## DPM1 (Dolichol-phosphate mannosyltransferase subunit 1), Sus scrofa

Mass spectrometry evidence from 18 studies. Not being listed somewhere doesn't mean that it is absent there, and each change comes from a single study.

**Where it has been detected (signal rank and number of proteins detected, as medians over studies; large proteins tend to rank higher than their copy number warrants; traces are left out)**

- anterior pituitary cells  no. 820 of 6400 (1 study)
- pancreas  no. 930 of 6500 (2 studies, 920 to 950)
- pancreatic ductal organoids  no. 1200 of 8300 (1 study)
- pituitary gland  no. 1400 of 6400 (1 study)
- lung  no. 1600 of 6100 (1 study)
- vocal fold  no. 820 of 1600 (1 study)
- liver  no. 1600 of 5600 (1 study)
- proximal colon  no. 1400 of 3500 (1 study)
- WSL cells  no. 1400 of 3000 (1 study)
- muscle satellite cells  no. 1300 of 2700 (1 study)
- granulosa cells  no. 1800 of 3700 (2 studies, 1400 to 2100)
- jejunum  no. 1700 of 3500 (1 study)
- cecum  no. 1800 of 3500 (1 study)
- duodenum  no. 1900 of 3500 (1 study)
- caudate nucleus  no. 2400 of 5100 (1 study)
- stomach pylorus  no. 1900 of 3000 (1 study)
- ileum  no. 2000 of 3300 (1 study)
- endometrium  no. 2500 of 5100 (1 study)
- lung  no. 2500 of 4600 (1 study)
- longissimus dorsi muscle  no. 2900 of 5100 (1 study)
- left atrium  no. 3700 of 5200 (1 study)